Small molecules identified in cell extracts of novel marine and soil bacterial isolates

Sixty slow-growing, difficult-to-cultivate bacterial strains from the Proteobacteria, Bacteroidetes, Actinobacteria and Firmicutes were isolated from sea water, sediment, algae, sponges and German soils, many of them new species or genera. Each strain was grown in liquid culture and its cells were extracted with acetone. The extracts were analysed by reversed-phase LC-MS/MS in positive ion mode, and compounds were named by matching fragment spectra to reference libraries.

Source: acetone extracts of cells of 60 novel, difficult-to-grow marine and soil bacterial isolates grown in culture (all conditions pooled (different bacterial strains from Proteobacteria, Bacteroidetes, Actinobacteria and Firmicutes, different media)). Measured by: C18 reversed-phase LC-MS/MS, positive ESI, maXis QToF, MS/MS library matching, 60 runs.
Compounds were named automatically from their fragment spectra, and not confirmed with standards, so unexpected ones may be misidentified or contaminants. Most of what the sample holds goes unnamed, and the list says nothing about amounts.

Phenylalanine [identified in 49 of 60 runs]
Norharmane [identified in 34 of 60 runs]
Harman [identified in 30 of 60 runs]
Tryptophan [identified in 30 of 60 runs]
Lumichrome [identified in 25 of 60 runs]
Adenine [identified in 17 of 60 runs]
Anthranilic acid [identified in 16 of 60 runs]
Tyrosine [identified in 13 of 60 runs]
Nicotinamide [identified in 9 of 60 runs]
Proline [identified in 8 of 60 runs]
Cyclo(Trp-Pro) [identified in 5 of 60 runs]
Adenosine [identified in 4 of 60 runs]
Methionine [identified in 4 of 60 runs]
Thiamine [identified in 4 of 60 runs]
Urocanic acid [identified in 4 of 60 runs]
Cyclo(His-Pro) [identified in 3 of 60 runs]
cyclo(Tyr-Pro) [identified in 3 of 60 runs]
Guanine [identified in 3 of 60 runs]
N-Acetylphenylalanine [identified in 3 of 60 runs]
pyroGlu-Pro [identified in 3 of 60 runs]

Besides aromatic amino acids, the list includes tryptophan-derived β-carbolines (norharmane, harman) and several cyclic dipeptides such as cyclo(Trp-Pro) and cyclo(His-Pro), which are typical bacterial products. Lumichrome is a breakdown product of riboflavin. The strains were grown in several different media and no medium blank was subtracted, so some amino acids and vitamins may partly come from the culture medium.